**Caenorhabditis elegans C01B4.6 (Aldose 1-epimerase)**

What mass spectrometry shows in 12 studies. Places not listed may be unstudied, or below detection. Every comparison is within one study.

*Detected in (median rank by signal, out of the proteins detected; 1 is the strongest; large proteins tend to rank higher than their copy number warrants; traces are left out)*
• whole body; rank 1500 of 5100 (4 studies, 1200 to 2500)
• whole organism; rank 1500 of 5100 (3 studies, 790 to 3200)
• dauer larva; rank 2000 of 3100 (1 study)
• whole animal; rank 2100 of 3300 (2 studies, 1400 to 2800)
• young adult; rank 3200 of 5400 (1 study)

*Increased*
• adult day 12 vs adult day 2, both control RNAi, in whole adult Caenorhabditis elegans worms fed E. coli HT115: 1.7x (n=5)

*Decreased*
• daf-2(e1370) vs wild type, both at day 15 of adulthood, in whole adult C. elegans worms: 2.3x (n=4)
• tif-1A RNAi vs control RNAi at adult day 12, in whole adult Caenorhabditis elegans worms fed E. coli HT115: 1.7x (n=5)

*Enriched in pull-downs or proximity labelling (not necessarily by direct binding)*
• Hsp16.2 pull-down vs pre-immune serum control, at 20 °C, in antiserum co-immunoprecipitations from lysate of mixed-stage Caenorhabditis elegans worms: quantified only in Hsp16.2 20 °C (n=3)
• Hsp16.2 pull-down vs pre-immune serum control, at 37 °C, in antiserum co-immunoprecipitations from lysate of mixed-stage Caenorhabditis elegans worms: quantified only in Hsp16.2 37 °C (n=3)